Proteins in extracellular vesicles released by Azospirillum sp. B510 grown without ferulic acid (1 to 222 of 2223)

Azospirillum sp. B510 is a plant growth-promoting bacterium that colonizes plant roots. Like other Gram-negative bacteria, it sheds membrane-bound extracellular vesicles that carry proteins and other cargo to neighbouring cells, including plant hosts. These vesicles were collected from cultures grown in standard medium, without ferulic acid, the lignin-derived hydroxycinnamic acid that was used elsewhere in the study to mimic the plant environment.

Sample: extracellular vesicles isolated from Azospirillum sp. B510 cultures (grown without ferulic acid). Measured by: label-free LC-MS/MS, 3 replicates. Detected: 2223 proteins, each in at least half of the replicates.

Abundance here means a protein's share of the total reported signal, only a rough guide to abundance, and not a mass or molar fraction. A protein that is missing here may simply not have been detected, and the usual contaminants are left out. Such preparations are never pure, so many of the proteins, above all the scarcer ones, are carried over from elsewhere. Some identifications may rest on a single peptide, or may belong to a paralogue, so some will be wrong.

1. AZL_a06520 Flagellin [D3P0K4]  6.5%
2. AZL_007800 Iron complex outermembrane recepter protein [D3NSN9]  4.8%
3. AZL_007170 Flagellin [D3NSH6]  3.7%
4. hspD1 Chaperonin GroEL [D3NRF5]  2.7%
5. rplQ 50S ribosomal protein L17 [D3NVT4]  1.9%
6. AZL_014670 Calcium-binding protein [D3NUM6]  1.9%
7. rplE 50S ribosomal protein L5 [A0A2U1X319]  1.8%
8. rplX 50S ribosomal protein L24 [D3NS51]  1.8%
9. rplR 50S ribosomal protein L18 [D3NS56]  1.8%
10. rpsJ 30S ribosomal protein S10 [A0A5A9F684]  1.7%
11. AZL_f01550 Calcium-binding protein [D3P8D6]  1.2%
12. rplJ 50S ribosomal protein L10 [A0A4P7YH20]  1.1%
13. rplV 50S ribosomal protein L22 [D3NS45]  1.1%
14. rplP 50S ribosomal protein L16 [A0A160JDG9]  0.99%
15. rpmB 50S ribosomal protein L28 [A0A2U1Y030]  0.98%
16. AZL_022960 AsmA_2 domain-containing protein [D3NX05]  0.93%
17. AZL_a00350 Outer membrane protein [D3NYT7]  0.92%
18. AZL_024850 Capsid protein [D3NXJ4]  0.87%
19. rpsT 30S ribosomal protein S20 [D3NY29]  0.83%
20. rplY 50S ribosomal protein L25 [D3NW52]  0.82%
21. AZL_d02400 Beta_helix domain-containing protein [D3P5Y7]  0.79%
22. AZL_004810 Iron complex outermembrane recepter protein [D3NRU0]  0.76%
23. rpmG 50S ribosomal protein L33 [A0A2U1VTT2]  0.76%
24. rplW 50S ribosomal protein L23 [A0A5A9F7T7]  0.75%
25. rplN 50S ribosomal protein L14 [A0A1X7GFF4]  0.74%
26. rplO 50S ribosomal protein L15 [D3NS59]  0.71%
27. AZL_d05130 Beta_helix domain-containing protein [D3P6R0]  0.71%
28. FZ983_32370 Flagellin [A0A5A9EQX5]  0.67%
29. rpsC 30S ribosomal protein S3 [A0A4P7Z970]  0.65%
30. tsf Elongation factor Ts [D3NV34]  0.65%
31. AZL_026270 Porin_4 domain-containing protein [D3NXY6]  0.63%
32. icd Isocitrate dehydrogenase [D3NV92]  0.61%
33. rplI 50S ribosomal protein L9 [D3NV89]  0.58%
34. AZL_b05660 TRAP dicarboxylate transporter [D3P359]  0.57%
35. rplF 50S ribosomal protein L6 [A0A5A9GQZ7]  0.57%
36. rplT 50S ribosomal protein L20 [A0A2U1YSV7]  0.57%
37. AZL_026260 Porin_4 domain-containing protein [D3NXY5]  0.56%
38. fbaB Fructose-bisphosphate aldolase, class I [D3NT74]  0.56%
39. rplA 50S ribosomal protein L1 [D3NS28]  0.51%
40. sucC Succinate--CoA ligase [D3NXT5]  0.5%
41. rpsH 30S ribosomal protein S8 [D3NS54]  0.49%
42. rpsD 30S ribosomal protein S4 [D3NX63]  0.48%
43. AZL_f01290 Cadherin domain-containing protein [D3P8B0]  0.48%
44. rpmC 50S ribosomal protein L29 [A0A2U1XUE4]  0.48%
45. AZL_b05360 Phage tail protein [D3P329]  0.47%
46. atpA ATP synthase subunit alpha [D3NXK3]  0.45%
47. AZL_a05490 Flagellin_D0/D1 domain-containing protein [D3P0A1]  0.44%
48. rpsB 30S ribosomal protein S2 [D3NV35]  0.42%
49. ahcY Adenosylhomocysteinase [D3NY11]  0.42%
50. sp[4]  0.42%
51. AZL_000490 Transcriptional regulatory protein [D3NQK8]  0.4%
52. AZL_a06890 Endoglucanase [D3P0P1]  0.39%
53. rplK 50S ribosomal protein L11 [D3NS27]  0.39%
54. pdhB Pyruvate dehydrogenase E1 component subunit beta [D3NUS9]  0.37%
55. rplM 50S ribosomal protein L13 [D3NYT3]  0.37%
56. AZL_017240 Flagellin domain protein [D3NVD3]  0.37%
57. FZ029_14825 30S ribosomal protein S1 [A0A5A9F2B7]  0.37%
58. fusA Elongation factor G [D3NVT9]  0.36%
59. rpsG 30S ribosomal protein S7 [A0A4P7YH22]  0.35%
60. AZL_c00520 Outer membrane protein [D3P3W6]  0.35%
61. rpsS 30S ribosomal protein S19 [A0A160JDL2]  0.35%
62. bztA General L-amino acid transport system substrate-binding protein [D3P5G2]  0.35%
63. hsp90A Chaperone protein HtpG [D3NRJ0]  0.35%
64. sp[2]  0.35%
65. sufC Fe-S cluster assembly ATP-binding protein [D3P4Z2]  0.34%
66. rplS 50S ribosomal protein L19 [D3NRX8]  0.34%
67. talB Probable transaldolase [D3NXK7]  0.33%
68. rpsM 30S ribosomal protein S13 [A0A2U1VGQ5]  0.33%
69. gmd GDP-mannose 4,6-dehydratase [D3P887]  0.33%
70. mdh Malate dehydrogenase [A0A5A9GD65]  0.32%
71. rpmE 50S ribosomal protein L31 [A0A2U1W890]  0.32%
72. pdhA Pyruvate dehydrogenase E1 component subunit alpha [D3NUT0]  0.31%
73. AZL_017250 Phasin [D3NVD4]  0.29%
74. rpsN 30S ribosomal protein S14 [A0A0F2KYG3]  0.29%
75. alaS Alanine--tRNA ligase [D3P008]  0.29%
76. rpsQ 30S ribosomal protein S17 [D3NS49]  0.29%
77. rpsU 30S ribosomal protein S21 [A0A2U1VX92]  0.28%
78. rpsR 30S ribosomal protein S18 [A0A2U1WMH5]  0.28%
79. lon Lon protease [D3NVX3]  0.25%
80. metK S-adenosylmethionine synthase [D3NYL2]  0.25%
81. dnaK Chaperone protein DnaK [D3NQK0]  0.25%
82. clpP ATP-dependent Clp protease proteolytic subunit [D3NZY1]  0.24%
83. AZL_025440 N4-gp56 family major capsid protein [D3NXQ3]  0.24%
84. gapA Glyceraldehyde-3-phosphate dehydrogenase [D3NT80]  0.23%
85. AZL_f00090 Calcium-binding protein [D3P7Z0]  0.23%
86. nrdE Vitamin B12-dependent ribonucleotide reductase [D3NRA4]  0.22%
87. AZL_a06050 Rhizobiocin/RTX toxin and hemolysin-type calcium binding protein [D3P0F7]  0.21%
88. fabF 3-oxoacyl-[acyl-carrier-protein] synthase 2 [D3NV81]  0.21%
89. AZL_d02100 Flagellar hook-associated protein 2 [D3P5V7]  0.21%
90. AZL_d05040 Endoglucanase [D3P6Q1]  0.21%
91. rpsP 30S ribosomal protein S16 [D3NRX5]  0.21%
92. paaG Enoyl-CoA hydratase [D3NY30]  0.2%
93. rpsF 30S ribosomal protein S6 [G7Z7K4]  0.2%
94. glnA Glutamine synthetase [D3NVY1]  0.2%
95. AZL_014430 Homospermidine synthase [D3NUK2]  0.2%
96. sdhA Succinate dehydrogenase flavoprotein subunit [D3NQY4]  0.2%
97. sucD Succinate--CoA ligase [D3NXT6]  0.2%
98. pflD Formate acetyltransferase [D3P508]  0.19%
99. rpsK 30S ribosomal protein S11 [A0A5A9FMP9]  0.19%
100. tyrS Tyrosine--tRNA ligase [D3NRU5]  0.19%
101. rpoB DNA-directed RNA polymerase subunit beta [D3NS31]  0.19%
102. gap Glyceraldehyde-3-phosphate dehydrogenase [A0A5A9EP97]  0.18%
103. SAMN02982994_4373 PAS domain S-box-containing protein/diguanylate cyclase (GGDEF) domain-containing protein [A0A1X7PZT0]  0.18%, seen in 2 of 3
104. galU UTP--glucose-1-phosphate uridylyltransferase [D3P5C8]  0.17%
105. asd Aspartate-semialdehyde dehydrogenase [D3NUI1]  0.17%
106. phaC Polyhydroxyalkanoate synthase [D3NZG5]  0.17%
107. tig Trigger factor [D3NVX7]  0.17%
108. lysC Aspartokinase [D3NQS3]  0.17%
109. AZL_a02100 Prepilin-type N-terminal cleavage/methylation domain-containing protein [D3NZB2]  0.16%
110. AZL_006890 Phasin_2 domain-containing protein [D3NSE8]  0.16%
111. manB Phosphomannomutase [D3P5D0]  0.16%
112. AZL_023990 Peptide/nickel transport system substrate-binding protein [D3NXA8]  0.15%
113. pdhD Dihydrolipoyl dehydrogenase [D3NXL1]  0.15%
114. AZL_c04340 SCP2 domain-containing protein [D3P4Z8]  0.15%
115. leuA 2-isopropylmalate synthase [D3NWT9]  0.15%
116. nuoG NADH-quinone oxidoreductase [D3NWK1]  0.15%
117. maeB Malate dehydrogenase (Oxaloacetate-decarboxylating)(NADP+) [D3P0B8]  0.14%
118. purL Phosphoribosylformylglycinamidine synthase subunit PurL [D3NWZ5]  0.14%
119. AZL_011950 Secreted protease [D3NTV4]  0.14%
120. rpmA 50S ribosomal protein L27 [D3NX36]  0.14%
121. flgE Flagellar basal body protein [D3P0A3]  0.14%
122. gltA Citrate synthase [D3NV18]  0.14%
123. AZL_a08640 Autotransporter domain-containing protein [D3P166]  0.14%
124. rpmD 50S ribosomal protein L30 [D3NS58]  0.14%
125. AZL_026400 Transcriptional regulator [D3NXZ9]  0.13%
126. AZL_004570 DUF4139 domain-containing protein [D3NRR6]  0.13%
127. proS Proline--tRNA ligase [D3NWI4]  0.13%
128. AZL_005610 Outer membrane beta-barrel protein [D3NS20]  0.13%
129. guaB Inosine-5'-monophosphate dehydrogenase [D3NWF2]  0.13%
130. ilvB Acetolactate synthase [D3NWN3]  0.13%
131. nusA Transcription termination/antitermination protein NusA [D3NYL6]  0.13%
132. rplD 50S ribosomal protein L4 [D3NS41]  0.13%
133. aceE Pyruvate dehydrogenase E1 component [D3P0W0]  0.13%
134. AZL_e01880 DUF4360 domain-containing protein [D3P7A4]  0.13%
135. sucB Dihydrolipoyllysine-residue succinyltransferase component of 2-oxoglutarate dehydrogenase complex [D3NXT8]  0.13%
136. aspB Aminotransferase [D3NR00]  0.12%
137. carB Carbamoyl-phosphate synthase large chain [D3NR71]  0.12%
138. rpsO 30S ribosomal protein S15 [D3NYM1]  0.12%
139. AZL_b05440 Large adhesin [D3P337]  0.12%
140. thrS Threonine--tRNA ligase [D3NXI3]  0.12%
141. AZL_c00660 Extracellular solute-binding protein, family 3 [D3P3Y0]  0.12%
142. sucA 2-oxoglutarate dehydrogenase E1 component [D3NXT7]  0.12%
143. gatA Glutamyl-tRNA(Gln) amidotransferase subunit A [D3NVY4]  0.12%
144. phbB Acetoacetyl-CoA reductase [D3NX21]  0.12%
145. AZL_e02770 Uncharacterized protein [D3P7J3]  0.12%
146. acnB Aconitate hydratase B [D3P505]  0.11%
147. gatB Aspartyl/glutamyl-tRNA(Asn/Gln) amidotransferase subunit B [D3NZH9]  0.11%
148. ABAZ39_11500 NB-ARC domain-containing protein [A0A060DI78]  0.11%, seen in 2 of 3
149. rplC 50S ribosomal protein L3 [D3NS40]  0.11%
150. AZL_c00820 aldehyde dehydrogenase (NAD(+)) [D3P3Z6]  0.11%
151. pheT Phenylalanine--tRNA ligase beta subunit [D3NXV7]  0.11%
152. AZL_021750 Aminotransferase [D3NWN4]  0.11%
153. AZL_009760 Probable transcriptional regulatory protein AZL_009760 [D3NT85]  0.1%
154. pyrG CTP synthase [D3NUC9]  0.1%
155. TSO352_24455 ABC transporter ATP-binding protein [A0A2U1VHM3]  0.1%
156. pntA proton-translocating NAD(P)(+) transhydrogenase [D3NU94]  0.099%
157. ahpC Alkyl hydroperoxide reductase C [A0A1X7HS97]  0.099%
158. rpoC DNA-directed RNA polymerase subunit beta' [D3NS32]  0.098%
159. argB Acetylglutamate kinase [D3NRY5]  0.097%
160. FBZ83_101279 Flagellin [A0A560CRD5]  0.096%, seen in 2 of 3
161. AZL_015720 Transcriptional regulatory protein [D3NUY1]  0.096%
162. clpX ATP-dependent Clp protease ATP-binding subunit ClpX [A0A2U9S326]  0.095%
163. AZL_009450 C4-dicarboxylate-binding periplasmic protein [D3NT54]  0.094%
164. dapD 2,3,4,5-tetrahydropyridine-2,6-dicarboxylate N-succinyltransferase [D3NRW8]  0.093%
165. AZL_013610 Periplasmic serine endoprotease DegP-like [D3NUC0]  0.091%
166. lpdA Dihydrolipoyl dehydrogenase [A0A2S2CRA0]  0.091%
167. pdhC Acetyltransferase component of pyruvate dehydrogenase complex [D3NUS8]  0.09%
168. aspS Aspartate--tRNA(Asp/Asn) ligase [D3NV36]  0.089%
169. tolB Tol-Pal system protein TolB [D3NT93]  0.089%
170. AZL_a03680 Peptide/nickel transport system substrate-binding protein [D3NZS0]  0.087%
171. ndk Nucleoside diphosphate kinase [A0A2U1W6Z0]  0.087%
172. TSH64_21445 Four-carbon acid sugar kinase family protein [A0A2U1XWB0]  0.086%, seen in 2 of 3
173. mtaP S-methyl-5'-thioadenosine phosphorylase [D3NVQ7]  0.085%
174. tufA Elongation factor Tu [D3NS24]  0.085%
175. AZL_003340 SAM-dependent methyltransferase [D3NRE3]  0.084%
176. ppdK Pyruvate, phosphate dikinase [D3NRA6]  0.082%
177. glyS Glycine--tRNA ligase beta subunit [D3NWY6]  0.081%
178. mcmA1 Methylmalonyl-CoA mutase N-terminal domain protein [D3P540]  0.08%
179. thiG Thiazole synthase [D3NRR3]  0.08%
180. AZL_f01770 Glycos_transf_1 domain-containing protein [D3P8F8]  0.08%
181. rpsL 30S ribosomal protein S12 [A0A4D8QF45]  0.079%
182. acnA Aconitate hydratase [D3NXF3]  0.078%
183. clpB Chaperone protein ClpB [D3NQV5]  0.078%
184. AZL_001030 NADH dehydrogenase [D3NQR2]  0.078%
185. cysI Sulfite reductase (NADPH) hemoprotein beta-component [D3NT46]  0.078%
186. AZL_f00490 NAD-dependent epimerase/dehydratase [D3P830]  0.074%
187. pspA Phage shock protein A [D3NRK2]  0.074%
188. mcp Methyl-accepting chemotaxis protein [D3P360]  0.074%
189. recA Protein RecA [D3NTX2]  0.073%
190. D3869_25095 TIGR04295 family B12-binding domain-containing radical SAM protein [A0A4D8RAL1]  0.073%, seen in 2 of 3
191. tktB Transketolase [D3NT81]  0.072%
192. manC mannose-1-phosphate guanylyltransferase [D3P8G8]  0.071%
193. SAMN05880556_10179 Murein L,D-transpeptidase YcbB/YkuD [A0A238ZM55]  0.07%, seen in 2 of 3
194. srmB ATP-dependent RNA helicase [D3NXB8]  0.07%
195. thrA Homoserine dehydrogenase [D3NTK2]  0.07%
196. pyrE Orotate phosphoribosyltransferase [D3NSH2]  0.069%
197. AZL_007910 Iron complex outermembrane recepter protein [D3NSQ0]  0.069%
198. sdhB Succinate dehydrogenase iron-sulfur subunit [D3NQY5]  0.068%
199. AZL_026250 DUF3576 domain-containing protein [D3NXY4]  0.068%
200. ilvD Dihydroxy-acid dehydratase [D3P5B7]  0.067%
201. AZL_003690 DUF4198 domain-containing protein [D3NRH8]  0.067%
202. paaH 3-hydroxybutyryl-CoA dehydrogenase [D3P774]  0.067%
203. murA UDP-N-acetylglucosamine 1-carboxyvinyltransferase [D3NWQ4]  0.066%
204. TSO352_14200 DNA-binding protein HU [A0A2U1VNN0]  0.066%
205. rpsE 30S ribosomal protein S5 [D3NS57]  0.066%
206. fabG 3-oxoacyl-[acyl-carrier-protein] reductase [D3NV83]  0.064%
207. argH Argininosuccinate lyase [D3P5L1]  0.064%
208. glcB Malate synthase G [D3P4Y5]  0.063%
209. rpmF 50S ribosomal protein L32 [A0A2B8BA77]  0.063%
210. glpX Fructose-1,6-bisphosphatase [D3NTK3]  0.063%
211. pepCK Phosphoenolpyruvate carboxykinase [D3NQM1]  0.063%
212. rpsI 30S ribosomal protein S9 [D3NYT4]  0.063%
213. AZL_e02520 ABC-type nitrate/sulfonate/bicarbonate transport systems [D3P7G8]  0.062%
214. rne Ribonuclease E [D3NRZ0]  0.062%
215. purD Phosphoribosylamine--glycine ligase [D3NW44]  0.062%
216. mreB Cell shape-determining protein MreB [A0A2U1VBQ0]  0.06%
217. pyk Pyruvate kinase [D3P6Q7]  0.06%
218. AZL_d04010 Cache_2 domain-containing protein [D3P6E8]  0.06%
219. argS Arginine--tRNA ligase [D3NZZ9]  0.06%
220. AZL_010810 Periplasmic serine endoprotease DegP-like [D3NTJ0]  0.059%
221. dld D-lactate dehydrogenase [D3NT19]  0.058%
222. ugd UDP-glucose 6-dehydrogenase [D3P5C9]  0.058%

Flagellins and TonB-dependent iron-complex outer membrane receptors lead the list, joined by porins and other outer membrane proteins, as expected for vesicles budding from the outer membrane. Many ribosomal proteins, GroEL and central metabolic enzymes also rank high, which suggests cytoplasmic cargo or co-purifying material from lysed cells. Flagellar filaments and phage capsid and tail proteins can sediment along with vesicles during isolation, so not every protein here is necessarily inside a vesicle.